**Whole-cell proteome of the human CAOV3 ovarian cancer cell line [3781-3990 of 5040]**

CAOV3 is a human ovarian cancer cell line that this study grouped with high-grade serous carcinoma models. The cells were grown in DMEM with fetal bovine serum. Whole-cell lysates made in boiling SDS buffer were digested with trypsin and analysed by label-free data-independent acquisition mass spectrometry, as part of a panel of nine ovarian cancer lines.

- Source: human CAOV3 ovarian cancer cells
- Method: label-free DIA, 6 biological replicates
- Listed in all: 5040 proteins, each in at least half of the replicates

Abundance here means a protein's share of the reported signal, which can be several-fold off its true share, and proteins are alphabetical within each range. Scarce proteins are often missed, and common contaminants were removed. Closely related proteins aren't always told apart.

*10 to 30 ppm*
- ABCB10, ATP-binding cassette sub-family B member 10, mitochondrial
- ABCC3, ATP-binding cassette sub-family C member 3
- AGPAT3, 1-acyl-sn-glycerol-3-phosphate acyltransferase gamma
- AGPAT5, 1-acyl-sn-glycerol-3-phosphate acyltransferase epsilon
- AKAP8, A-kinase anchor protein 8
- ALG1, Chitobiosyldiphosphodolichol beta-mannosyltransferase
- ALG2, Alpha-1,3/1,6-mannosyltransferase ALG2
- ALG6, Dolichyl pyrophosphate Man9GlcNAc2 alpha-1,3-glucosyltransferase
- ALKBH5, RNA demethylase ALKBH5
- ANKHD1, Ankyrin repeat and KH domain-containing protein 1
- APLP2, Amyloid beta precursor like protein 2
- APOBEC3C, DNA dC->dU-editing enzyme APOBEC-3C
- ARHGDIB, Rho GDP-dissociation inhibitor 2
- ARSA, Arylsulfatase A
- B4GAT1, Beta-1,4-glucuronyltransferase 1
- BABAM1, BRISC and BRCA1-A complex member 1
- BAD, Bcl2-associated agonist of cell death
- BAG3, BAG family molecular chaperone regulator 3
- CDKAL1, Threonylcarbamoyladenosine tRNA methylthiotransferase
- CEP55, Centrosomal protein of 55 kDa
- CERT1, Ceramide transfer protein
- CHUK, Inhibitor of nuclear factor kappa-B kinase subunit alpha
- CIT, Citron Rho-interacting kinase
- CKS1B, Cyclin-dependent kinases regulatory subunit 1
- CMC2, COX assembly mitochondrial protein 2 homolog
- CNBP, CCHC-type zinc finger nucleic acid binding protein
- COG4, Conserved oligomeric Golgi complex subunit 4
- COG7, Conserved oligomeric Golgi complex subunit 7
- COQ8B, Atypical kinase COQ8B, mitochondrial
- COX6B1, Cytochrome c oxidase subunit 6B1
- CRAT, Carnitine O-acetyltransferase
- CRNKL1, Crooked neck-like protein 1
- CTIF, CBP80/20-dependent translation initiation factor
- CUL4A, Cullin-4A
- CXADR, Coxsackievirus and adenovirus receptor
- CYP20A1, Cytochrome P450 20A1
- DHRS1, Dehydrogenase/reductase SDR family member 1
- DHRS7B, Dehydrogenase/reductase SDR family member 7B
- DIAPH2, Protein diaphanous homolog 2
- DLG3, Disks large homolog 3
- DMD, Dystrophin
- DPH5, Diphthine methyl ester synthase
- DVL3, Segment polarity protein dishevelled homolog DVL-3
- EARS2, Nondiscriminating glutamyl-tRNA synthetase EARS2, mitochondrial
- EDC3, Enhancer of mRNA-decapping protein 3
- EFHD1, EF-hand domain-containing protein D1
- EHD2, EH domain-containing protein 2
- EIF2D, Eukaryotic translation initiation factor 2D
- EPB41L5, Band 4.1-like protein 5
- ERI3, ERI1 exoribonuclease 3
- EXOSC10, Exosome complex component 10
- EXOSC3, Exosome complex component RRP40
- EXOSC4, Exosome complex component RRP41
- F8A1, 40-kDa huntingtin-associated protein
- FAM114A1, Protein NOXP20
- FAM114A2, Protein FAM114A2
- FAS, Tumor necrosis factor receptor superfamily member 6
- FBXL18, F-box/LRR-repeat protein 18
- FCF1, rRNA-processing protein FCF1 homolog
- FECH, Ferrochelatase, mitochondrial
- FNBP1L, Formin-binding protein 1-like
- FNDC3A, Fibronectin type-III domain-containing protein 3A
- G3BP2, Ras GTPase-activating protein-binding protein 2
- GGCX, Vitamin K-dependent gamma-carboxylase
- GNB4, Guanine nucleotide-binding protein subunit beta-4
- GPC1, Glypican-1
- GPD1L, Glycerol-3-phosphate dehydrogenase 1-like protein
- HDDC2, 5'-deoxynucleotidase HDDC2
- HEATR5B, HEAT repeat-containing protein 5B
- HELZ2, 3'-5' exoribonuclease HELZ2
- HOOK2, Protein Hook homolog 2
- HOXB6, Homeobox protein Hox-B6
- HTRA2, Serine protease HTRA2, mitochondrial
- IGSF8, Immunoglobulin superfamily member 8
- IKBKG, NF-kappa-B essential modulator
- IRF2BP2, Interferon regulatory factor 2-binding protein 2
- IRF9, Interferon regulatory factor 9
- ITCH, E3 ubiquitin-protein ligase Itchy homolog
- KDM3B, Lysine-specific demethylase 3B
- KLHL22, Kelch-like protein 22
- LAMB2, Laminin subunit beta-2
- LDLR, Low-density lipoprotein receptor
- LLGL1, Lethal(2) giant larvae protein homolog 1
- LLPH, Protein LLP homolog
- LTV1, Protein LTV1 homolog
- LYPLA2, Acyl-protein thioesterase 2
- LYPLAL1, Lysophospholipase-like protein 1
- LYRM7, Complex III assembly factor LYRM7
- LZTFL1, Leucine zipper transcription factor-like protein 1
- MAP7D3, MAP7 domain-containing protein 3
- MAPK13, Mitogen-activated protein kinase 13
- MBOAT2, Membrane-bound glycerophospholipid O-acyltransferase 2
- MEN1, Menin
- METTL3, N(6)-adenosine-methyltransferase catalytic subunit METTL3
- MIA3, Transport and Golgi organization protein 1 homolog
- MINK1, Misshapen-like kinase 1
- MKNK1, MAP kinase-interacting serine/threonine-protein kinase 1
- MOCS3, Adenylyltransferase and sulfurtransferase MOCS3
- MPDZ, Multiple PDZ domain protein
- MPP1, 55 kDa erythrocyte membrane protein
- MPP7, MAGUK p55 subfamily member 7
- MPV17L2, Mpv17-like protein 2
- MRPL57, Large ribosomal subunit protein mL63
- MRPS18B, Small ribosomal subunit protein mS40
- MSH3, DNA mismatch repair protein Msh3
- MSMO1, Methylsterol monooxygenase 1
- MSRB2, Methionine-R-sulfoxide reductase B2, mitochondrial
- MT-ND5, NADH-ubiquinone oxidoreductase chain 5
- MTMR12, Myotubularin-related protein 12
- MTR, Methionine synthase
- MVB12A, Multivesicular body subunit 12A
- MX1, Interferon-induced GTP-binding protein Mx1
- MYO1E, Unconventional myosin-Ie
- NAA35, N-alpha-acetyltransferase 35, NatC auxiliary subunit
- NCAM1, Neural cell adhesion molecule 1
- NCAPD3, Condensin-2 complex subunit D3
- NCBP3, Nuclear cap-binding protein subunit 3
- NCDN, Neurochondrin
- NDUFA7, NADH dehydrogenase [ubiquinone] 1 alpha subcomplex subunit 7
- NEO1, Neogenin
- NGDN, Neuroguidin
- NMT2, Glycylpeptide N-tetradecanoyltransferase 2
- NOC3L, Nucleolar complex protein 3 homolog
- NRCAM, Neuronal cell adhesion molecule
- NUDT11, Diphosphoinositol polyphosphate phosphohydrolase 3-beta
- OARD1, ADP-ribose glycohydrolase OARD1
- OGFOD1, Prolyl 3-hydroxylase OGFOD1
- OSBPL2, Oxysterol-binding protein-related protein 2
- OTUD4, OTU domain-containing protein 4
- P3H4, Endoplasmic reticulum protein SC65
- PAFAH2, Platelet-activating factor acetylhydrolase 2, cytoplasmic
- PARP9, Protein mono-ADP-ribosyltransferase PARP9
- PDCD2L, Programmed cell death protein 2-like
- PDHX, Pyruvate dehydrogenase protein X component, mitochondrial
- PEX16, Peroxisomal membrane protein PEX16
- PGGT1B, Geranylgeranyl transferase type-1 subunit beta
- PHF23, PHD finger protein 23
- PIGG, GPI ethanolamine phosphate transferase 2, catalytic subunit
- PIK3C3, Phosphatidylinositol 3-kinase catalytic subunit type 3
- PIK3R2, Phosphatidylinositol 3-kinase regulatory subunit beta
- PLCD3, 1-phosphatidylinositol 4,5-bisphosphate phosphodiesterase delta-3
- PLEKHF2, Pleckstrin homology domain-containing family F member 2
- POFUT2, GDP-fucose protein O-fucosyltransferase 2
- POLR1A, DNA-directed RNA polymerase I subunit RPA1
- POP5, Ribonuclease P/MRP protein subunit POP5
- PRPSAP2, Phosphoribosyl pyrophosphate synthase-associated protein 2
- PRUNE1, Exopolyphosphatase PRUNE1
- PSMG2, Proteasome assembly chaperone 2
- RAB6B, Ras-related protein Rab-6B
- RALB, Ras-related protein Ral-B
- RAMAC, RNA guanine-N7 methyltransferase activating subunit
- RASSF2, Ras association domain-containing protein 2
- RBM33, RNA-binding protein 33
- RCC1L, RCC1-like G exchanging factor-like protein
- RETSAT, All-trans-retinol 13,14-reductase
- RHPN2, Rhophilin-2
- RMND5A, E3 ubiquitin-protein transferase RMND5A
- RNF20, E3 ubiquitin-protein ligase BRE1A
- RPP38, Ribonuclease P protein subunit p38
- RPS6KA4, Ribosomal protein S6 kinase alpha-4
- RUSF1, RUS family member 1
- SCAF11, Protein SCAF11
- SCML2, Sex comb on midleg-like protein 2
- SELENBP1, Methanethiol oxidase
- SELENOF, Selenoprotein F
- SERPINB8, Serpin B8
- SFXN4, Sideroflexin-4
- SGPP1, Sphingosine-1-phosphate phosphatase 1
- SLC15A4, Solute carrier family 15 member 4
- SLC25A19, Mitochondrial thiamine pyrophosphate carrier
- SLC30A9, Proton-coupled zinc antiporter SLC30A9, mitochondrial
- SLC35E1, Solute carrier family 35 member E1
- SLC39A10, Zinc transporter ZIP10
- SLC39A4, Zinc transporter ZIP4
- SLU7, Pre-mRNA-splicing factor SLU7
- SLX9, Ribosome biogenesis protein SLX9 homolog
- SMN1, Survival motor neuron protein
- SPARC, SPARC
- SPATS2, Spermatogenesis-associated serine-rich protein 2
- SPC24, Kinetochore protein Spc24
- SPOUT1, 28S rRNA (uridine-N(3))-methyltransferase
- SQLE, Squalene monooxygenase
- SRBD1, S1 RNA-binding domain-containing protein 1
- SRPK2, SRSF protein kinase 2
- ST3GAL4, CMP-N-acetylneuraminate-beta-galactosamide-alpha-2,3-sialyltransferase 4
- STK38, Serine/threonine-protein kinase 38
- STK39, STE20/SPS1-related proline-alanine-rich protein kinase
- SYMPK, Symplekin
- TDRKH, Tudor and KH domain-containing protein
- TENM3, Teneurin-3
- TFB1M, Dimethyladenosine transferase 1, mitochondrial
- THYN1, Thymocyte nuclear protein 1
- TMOD1, Tropomodulin-1
- TRAPPC6B, Trafficking protein particle complex subunit 6B
- TRIM33, E3 ubiquitin-protein ligase TRIM33
- TRMT61A, tRNA (adenine(58)-N(1))-methyltransferase catalytic subunit TRMT61A
- TRPM4, Transient receptor potential cation channel subfamily M member 4
- TTC5, Tetratricopeptide repeat protein 5
- UBAP2, Ubiquitin-associated protein 2
- UQCC2, Ubiquinol-cytochrome c reductase complex assembly factor 2
- UQCRH, Cytochrome b-c1 complex subunit 6, mitochondrial
- UTP14A, U3 small nucleolar RNA-associated protein 14 homolog A
- VPS18, Vacuolar protein sorting-associated protein 18 homolog
- VPS50, Syndetin
- WDR13, WD repeat-containing protein 13
- YEATS4, YEATS domain-containing protein 4
- YPEL5, Protein yippee-like 5
- ZC3H7A, Zinc finger CCCH domain-containing protein 7A
- ZNF280C, Zinc finger protein 280C
- ZPR1, Zinc finger protein ZPR1